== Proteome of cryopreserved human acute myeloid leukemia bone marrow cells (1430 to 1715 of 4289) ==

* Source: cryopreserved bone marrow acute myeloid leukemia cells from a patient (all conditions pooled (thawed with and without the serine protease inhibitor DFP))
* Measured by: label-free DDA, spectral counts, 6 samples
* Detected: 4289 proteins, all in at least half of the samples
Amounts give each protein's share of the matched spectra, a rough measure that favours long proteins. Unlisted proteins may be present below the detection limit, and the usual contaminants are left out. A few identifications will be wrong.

gene_name	description	amount (ppm)	found_in
PECAM1	Platelet endothelial cell adhesion molecule	180	4/6
GTF2F2	General transcription factor IIF subunit 2	180	5/6
NKRF	NF-kappa-B-repressing factor	180	6/6
SMC4	Structural maintenance of chromosomes protein 4	180	6/6
MPST	3-mercaptopyruvate sulfurtransferase	180	6/6
MAVS	Mitochondrial antiviral-signaling protein	180	6/6
VPS13C	Intermembrane lipid transfer protein VPS13C	180	6/6
NSDHL	Sterol-4-alpha-carboxylate 3-dehydrogenase, decarboxylating	180	6/6
DBT	Lipoamide acyltransferase component of branched-chain alpha-keto acid dehydrogenase complex, mitochondrial	180	6/6
DNAJC9	DnaJ homolog subfamily C member 9	180	6/6
UQCRH	Cytochrome b-c1 complex subunit 6, mitochondrial	180	6/6
MRPL44	Large ribosomal subunit protein mL44	180	6/6
MRPS25	Small ribosomal subunit protein mS25	180	6/6
GLOD4	Glyoxalase domain-containing protein 4	180	6/6
MRPL15	Large ribosomal subunit protein uL15m	180	6/6
PEX14	Peroxisomal membrane protein PEX14	180	6/6
CBFB	Core-binding factor subunit beta	180	6/6
SAP18	Histone deacetylase complex subunit SAP18	180	6/6
ACBD3	Golgi resident protein GCP60	180	6/6
CLPP	ATP-dependent Clp protease proteolytic subunit, mitochondrial	180	6/6
CPSF7	Cleavage and polyadenylation specificity factor subunit 7	180	6/6
CSK	Tyrosine-protein kinase CSK	180	6/6
TXN2	Thioredoxin, mitochondrial	180	6/6
CDC40	Pre-mRNA-processing factor 17	170	6/6
MBNL1	Muscleblind-like protein 1	170	6/6
CTSG	Cathepsin G	170	4/6
RBM12	RNA-binding protein 12	170	6/6
PPP2R2A	Serine/threonine-protein phosphatase 2A 55 kDa regulatory subunit B alpha isoform	170	6/6
KIF2C	Kinesin-like protein KIF2C	170	6/6
JPT1	Jupiter microtubule associated homolog 1	170	6/6
CTSW	Cathepsin W	170	4/6
BCAS2	Pre-mRNA-splicing factor SPF27	170	6/6
FKBP3	Peptidyl-prolyl cis-trans isomerase FKBP3	170	6/6
TRRAP	Transformation/transcription domain-associated protein	170	6/6
EIF4E	Eukaryotic translation initiation factor 4E	170	6/6
SELENOF	Selenoprotein F	170	6/6
RANBP3	Ran-binding protein 3	170	6/6
CNP	2',3'-cyclic-nucleotide 3'-phosphodiesterase	170	6/6
AARS2	Alanine--tRNA ligase, mitochondrial	170	6/6
BCKDHB	2-oxoisovalerate dehydrogenase subunit beta, mitochondrial	170	4/6
FXR1	RNA-binding protein FXR1	170	6/6
PPOX	Protoporphyrinogen oxidase	170	6/6
STK10	Serine/threonine-protein kinase 10	170	4/6
CHID1	Chitinase domain-containing protein 1	170	6/6
SNRPE	Small nuclear ribonucleoprotein E	170	6/6
UQCRQ	Cytochrome b-c1 complex subunit 8	170	6/6
MFAP1	Microfibrillar-associated protein 1	170	6/6
CBX1	Chromobox protein homolog 1	170	6/6
RPS20	Small ribosomal subunit protein uS10	170	6/6
CLIC4	Chloride intracellular channel protein 4	170	6/6
TNPO3	Transportin-3	170	5/6
POLR1C	DNA-directed RNA polymerases I and III subunit RPAC1	170	6/6
ALDH2	Aldehyde dehydrogenase, mitochondrial	170	6/6
NUP37	Nucleoporin Nup37	170	6/6
P3H1	Prolyl 3-hydroxylase 1	170	6/6
RCSD1	CapZ-interacting protein	170	6/6
STX7	Syntaxin-7	170	6/6
OSTF1	Osteoclast-stimulating factor 1	170	6/6
GLRX3	Glutaredoxin-3	170	5/6
VAMP8	Vesicle-associated membrane protein 8	170	6/6
SYK	Tyrosine-protein kinase SYK	170	6/6
PSMD8	26S proteasome non-ATPase regulatory subunit 8	170	6/6
PRG2	Bone marrow proteoglycan	170	4/6
GRSF1	G-rich sequence factor 1	170	6/6
MRPL38	Large ribosomal subunit protein mL38	170	6/6
ARHGAP45	Rho GTPase-activating protein 45	170	5/6
IGF2BP1	Insulin-like growth factor 2 mRNA-binding protein 1	170	4/6
EEA1	Early endosome antigen 1	170	5/6
BUD31	Protein BUD31 homolog	170	6/6
NOP16	Nucleolar protein 16	170	6/6
MTX1	Metaxin-1	170	6/6
AP3D1	AP-3 complex subunit delta-1	170	6/6
PSMB5	Proteasome subunit beta type-5	170	5/6
SMARCB1	SWI/SNF-related matrix-associated actin-dependent regulator of chromatin subfamily B member 1	170	6/6
CUL4B	Cullin-4B	170	6/6
TST	Thiosulfate sulfurtransferase	170	6/6
MRPS27	Small ribosomal subunit protein mS27	170	6/6
TPD52L2	Tumor protein D54	160	6/6
GALK1	Galactokinase	160	6/6
TAP1	Antigen peptide transporter 1	160	4/6
ADSL	Adenylosuccinate lyase	160	6/6
TAP2	Antigen peptide transporter 2	160	4/6
P4HA1	Prolyl 4-hydroxylase subunit alpha-1	160	6/6
SMPD4	Sphingomyelin phosphodiesterase 4	160	6/6
FAF2	FAS-associated factor 2	160	6/6
AP2M1	AP-2 complex subunit mu	160	6/6
GTF2F1	General transcription factor IIF subunit 1	160	6/6
MRPS30	Large ribosomal subunit protein mL65	160	6/6
TYMP	Thymidine phosphorylase	160	4/6
AP1G1	AP-1 complex subunit gamma-1	160	6/6
WDR75	WD repeat-containing protein 75	160	6/6
ZRANB2	Zinc finger Ran-binding domain-containing protein 2	160	6/6
SNAP29	Synaptosomal-associated protein 29	160	6/6
TIMM13	Mitochondrial import inner membrane translocase subunit Tim13	160	6/6
RFC5	Replication factor C subunit 5	160	6/6
CNN2	Calponin-2	160	6/6
LGALS9	Galectin-9	160	4/6
CARS1	Cysteine--tRNA ligase, cytoplasmic	160	6/6
TM9SF4	Transmembrane 9 superfamily member 4	160	6/6
MIA3	Transport and Golgi organization protein 1 homolog	160	6/6
PTGES2	Prostaglandin E synthase 2	160	6/6
PSMD14	26S proteasome non-ATPase regulatory subunit 14	160	6/6
ATXN2L	Ataxin-2-like protein	160	5/6
SNX3	Sorting nexin-3	160	6/6
DHX30	ATP-dependent RNA helicase DHX30	160	6/6
SLC25A12	Electrogenic aspartate/glutamate antiporter SLC25A12, mitochondrial	160	6/6
RPS29	Small ribosomal subunit protein uS14	160	6/6
PFDN5	Prefoldin subunit 5	160	6/6
NDUFA12	NADH dehydrogenase [ubiquinone] 1 alpha subcomplex subunit 12	160	6/6
MMUT	Methylmalonyl-CoA mutase, mitochondrial	160	6/6
MRPL4	Large ribosomal subunit protein uL4m	160	6/6
DFFA	DNA fragmentation factor subunit alpha	160	6/6
FAF1	FAS-associated factor 1	160	5/6
NOL9	Polynucleotide 5'-hydroxyl-kinase NOL9	160	6/6
PTRH2	Peptidyl-tRNA hydrolase 2, mitochondrial	160	6/6
DOCK11	Dedicator of cytokinesis protein 11	160	4/6
COPS3	COP9 signalosome complex subunit 3	160	6/6
ZW10	Centromere/kinetochore protein zw10 homolog	160	6/6
FAM162A	Protein FAM162A	160	6/6
CISD1	CDGSH iron-sulfur domain-containing protein 1	160	6/6
ZNF207	BUB3-interacting and GLEBS motif-containing protein ZNF207	160	6/6
SRPRB	Signal recognition particle receptor subunit beta	160	6/6
ACOT2	Acyl-coenzyme A thioesterase 2, mitochondrial	160	4/6
SEC11A	Signal peptidase complex catalytic subunit SEC11A	160	6/6
LARS2	Leucine--tRNA ligase, mitochondrial	160	6/6
RNASE2	Non-secretory ribonuclease	160	4/6
XPNPEP1	Xaa-Pro aminopeptidase 1	160	6/6
PTBP3	Polypyrimidine tract-binding protein 3	160	6/6
PPIH	Peptidyl-prolyl cis-trans isomerase H	160	6/6
PES1	Pescadillo homolog	160	6/6
ACADSB	Short/branched chain specific acyl-CoA dehydrogenase, mitochondrial	160	4/6
HLA-DRB1	HLA class II histocompatibility antigen, DRB1 beta chain	160	5/6
NAXE	NAD(P)H-hydrate epimerase	160	6/6
STAB1	Stabilin-1	160	4/6
HK2	Hexokinase-2	160	6/6
GPATCH4	G patch domain-containing protein 4	160	6/6
OGT	UDP-N-acetylglucosamine--peptide N-acetylglucosaminyltransferase 110 kDa subunit	160	6/6
USP10	Ubiquitin carboxyl-terminal hydrolase 10	150	5/6
BCL2L13	Bcl-2-like protein 13	150	6/6
LSM8	U6 snRNA-associated Sm-like protein LSm8	150	6/6
NOL10	Nucleolar protein 10	150	6/6
RING1	E3 ubiquitin-protein ligase RING1	150	6/6
BAX	Apoptosis regulator BAX	150	6/6
MRPL28	Large ribosomal subunit protein bL28m	150	6/6
TRAF3IP3	TRAF3-interacting JNK-activating modulator	150	4/6
PPP1R12A	Protein phosphatase 1 regulatory subunit 12A	150	6/6
DPM1	Dolichol-phosphate mannosyltransferase subunit 1	150	6/6
SERPINB8	Serpin B8	150	6/6
MRPL49	Large ribosomal subunit protein mL49	150	6/6
MTA1	Metastasis-associated protein MTA1	150	6/6
MIX23	Protein MIX23	150	6/6
PCYOX1	Prenylcysteine oxidase 1	150	6/6
HPCAL1	Hippocalcin-like protein 1	150	6/6
ZMYND8	MYND-type zinc finger-containing chromatin reader ZMYND8	150	6/6
GEMIN5	Gem-associated protein 5	150	4/6
ATP6V1C1	V-type proton ATPase subunit C 1	150	6/6
SCAMP3	Secretory carrier-associated membrane protein 3	150	6/6
RPS24	Small ribosomal subunit protein eS24	150	6/6
GRPEL1	GrpE protein homolog 1, mitochondrial	150	6/6
CORO1B	Coronin-1B	150	6/6
TRA2A	Transformer-2 protein homolog alpha	150	6/6
COPS2	COP9 signalosome complex subunit 2	150	6/6
SMC2	Structural maintenance of chromosomes protein 2	150	6/6
MCTS1	Malignant T-cell-amplified sequence 1	150	4/6
GALNT7	N-acetylgalactosaminyltransferase 7	150	5/6
NIPBL	Nipped-B-like protein	150	6/6
SORD	Sorbitol dehydrogenase	150	5/6
ECI2	Enoyl-CoA delta isomerase 2	150	6/6
RCOR1	REST corepressor 1	150	6/6
PAFAH1B2	Platelet-activating factor acetylhydrolase IB subunit alpha2	150	6/6
XPO7	Exportin-7	150	6/6
AHCTF1	Protein ELYS	150	6/6
CRIP1	Cysteine-rich protein 1	150	4/6
PM20D2	Xaa-Arg dipeptidase	150	4/6
PAPSS1	Bifunctional 3'-phosphoadenosine 5'-phosphosulfate synthase 1	150	4/6
ATP5ME	ATP synthase F(0) complex subunit e, mitochondrial	150	6/6
SYNE3	Nesprin-3	150	4/6
CUTA	Protein CutA	150	6/6
UBXN1	UBX domain-containing protein 1	150	5/6
INPP5D	Phosphatidylinositol 3,4,5-trisphosphate 5-phosphatase 1	150	4/6
NUP35	Nucleoporin NUP35	150	6/6
THOP1	Thimet oligopeptidase	150	6/6
PDPR	Pyruvate dehydrogenase phosphatase regulatory subunit, mitochondrial	150	4/6
CDK6	Cyclin-dependent kinase 6	150	5/6
RPA3	Replication protein A 14 kDa subunit	150	6/6
CRNKL1	Crooked neck-like protein 1	150	6/6
DCPS	m7GpppX diphosphatase	150	6/6
EXOSC3	Exosome complex component RRP40	150	6/6
POLDIP2	Polymerase delta-interacting protein 2	150	6/6
ATP6V1F	V-type proton ATPase subunit F	150	6/6
TTC1	Tetratricopeptide repeat protein 1	150	6/6
OSBPL8	Oxysterol-binding protein-related protein 8	150	6/6
TCIRG1	V-type proton ATPase 116 kDa subunit a 3	150	4/6
ATP1B3	Sodium/potassium-transporting ATPase subunit beta-3	150	6/6
NIFK	MKI67 FHA domain-interacting nucleolar phosphoprotein	150	6/6
UBE2K	Ubiquitin-conjugating enzyme E2 K	150	6/6
ELANE	Neutrophil elastase	150	4/6
HINT2	Adenosine 5'-monophosphoramidase HINT2	150	6/6
RUFY1	RUN and FYVE domain-containing protein 1	150	5/6
IPO4	Importin-4	150	5/6
BAG6	Large proline-rich protein BAG6	150	6/6
FKBP2	Peptidyl-prolyl cis-trans isomerase FKBP2	150	6/6
TF	Serotransferrin	150	4/6
ZNF638	Zinc finger protein 638	150	6/6
PPID	Peptidyl-prolyl cis-trans isomerase D	150	6/6
PSMD6	26S proteasome non-ATPase regulatory subunit 6	150	6/6
DDT	D-dopachrome decarboxylase	150	6/6
TSNAX	Translin-associated protein X	150	6/6
FAHD2A	Oxaloacetate tautomerase FAHD2A, mitochondrial	150	6/6
ECPAS	Proteasome adapter and scaffold protein ECM29	150	5/6
COA4	Cytochrome c oxidase assembly factor 4 homolog, mitochondrial	150	6/6
EIF3K	Eukaryotic translation initiation factor 3 subunit K	150	6/6
MYOF	Myoferlin	150	4/6
SH3BGRL	Adapter SH3BGRL	150	5/6
PRRC2C	Protein PRRC2C	150	4/6
COA7	Cytochrome c oxidase assembly factor 7	150	6/6
NMT1	Glycylpeptide N-tetradecanoyltransferase 1	150	5/6
ELOC	Elongin-C	150	6/6
RFC2	Replication factor C subunit 2	150	6/6
MRTO4	mRNA turnover protein 4 homolog	150	6/6
UBXN4	UBX domain-containing protein 4	150	6/6
PRPF3	U4/U6 small nuclear ribonucleoprotein Prp3	150	6/6
CYFIP1	Cytoplasmic FMR1-interacting protein 1	150	6/6
TIMM9	Mitochondrial import inner membrane translocase subunit Tim9	150	6/6
XRCC1	DNA repair protein XRCC1	150	6/6
GALNT1	Polypeptide N-acetylgalactosaminyltransferase 1	150	5/6
CSRP1	Cysteine and glycine-rich protein 1	150	6/6
POFUT1	GDP-fucose protein O-fucosyltransferase 1	150	6/6
SPN	Leukosialin	150	6/6
NAE1	NEDD8-activating enzyme E1 regulatory subunit	140	6/6
CASP1	Caspase-1	140	4/6
RAB18	Ras-related protein Rab-18	140	6/6
CTSZ	Cathepsin Z	140	6/6
SNAP23	Synaptosomal-associated protein 23	140	6/6
ATP6V0D1	V-type proton ATPase subunit d 1	140	6/6
ETV6	Transcription factor ETV6	140	4/6
CDV3	Protein CDV3 homolog	140	6/6
DDX27	Probable ATP-dependent RNA helicase DDX27	140	6/6
GOT1	Aspartate aminotransferase, cytoplasmic	140	4/6
TOR4A	Torsin-4A	140	5/6
PLOD1	Procollagen-lysine,2-oxoglutarate 5-dioxygenase 1	140	6/6
BZW2	eIF5-mimic protein 1	140	5/6
GSS	Glutathione synthetase	140	6/6
MRPS26	Small ribosomal subunit protein mS26	140	6/6
TUBA1C	Tubulin alpha-1C chain	140	6/6
DHODH	Dihydroorotate dehydrogenase (quinone), mitochondrial	140	6/6
ACSL5	Long-chain-fatty-acid--CoA ligase 5	140	4/6
WBP11	WW domain-binding protein 11	140	6/6
EIF4A2	Eukaryotic initiation factor 4A-II	140	6/6
RAD23A	UV excision repair protein RAD23 homolog A	140	5/6
PITHD1	PITH domain-containing protein 1	140	5/6
SMS	Spermine synthase	140	6/6
PHF5A	PHD finger-like domain-containing protein 5A	140	6/6
PLG	Plasminogen	140	6/6
YTHDF2	YTH domain-containing family protein 2	140	5/6
USP48	Ubiquitin carboxyl-terminal hydrolase 48	140	6/6
ITGAX	Integrin alpha-X	140	4/6
RNF20	E3 ubiquitin-protein ligase BRE1A	140	6/6
EXOSC2	Exosome complex component RRP4	140	6/6
PARN	Poly(A)-specific ribonuclease PARN	140	6/6
MRPS35	Small ribosomal subunit protein mS35	140	6/6
BPNT1	3'(2'),5'-bisphosphate nucleotidase 1	140	5/6
NAA10	N-alpha-acetyltransferase 10	140	6/6
DYNC1I2	Cytoplasmic dynein 1 intermediate chain 2	140	6/6
EMC2	ER membrane protein complex subunit 2	140	6/6
SGTA	Small glutamine-rich tetratricopeptide repeat-containing protein alpha	140	5/6
SPTB	Spectrin beta chain, erythrocytic	140	4/6
HCCS	Holocytochrome c-type synthase	140	6/6
DIDO1	Death-inducer obliterator 1	140	6/6
MRPS31	Small ribosomal subunit protein mS31	140	6/6
POLR2H	DNA-directed RNA polymerases I, II, and III subunit RPABC3	140	6/6
CD180	CD180 antigen	140	5/6
TBCB	Tubulin-folding cofactor B	140	6/6
MAP2K1	Dual specificity mitogen-activated protein kinase kinase 1	140	5/6
TEX10	Testis-expressed protein 10	140	6/6
TRMT2A	tRNA (uracil-5-)-methyltransferase homolog A	140	6/6
MRPL45	Large ribosomal subunit protein mL45	140	6/6
MAD1L1	Mitotic spindle assembly checkpoint protein MAD1	140	6/6
AKR1B1	Aldo-keto reductase family 1 member B1	140	4/6
KDM3B	Lysine-specific demethylase 3B	140	6/6
SEPTIN11	Septin-11	140	6/6
MICOS13	MICOS complex subunit MIC13	140	6/6
FDPS	Farnesyl pyrophosphate synthase	140	6/6
NPLOC4	Nuclear protein localization protein 4 homolog	140	6/6
ARPC4	Actin-related protein 2/3 complex subunit 4	140	6/6
ACP1	Low molecular weight phosphotyrosine protein phosphatase	140	6/6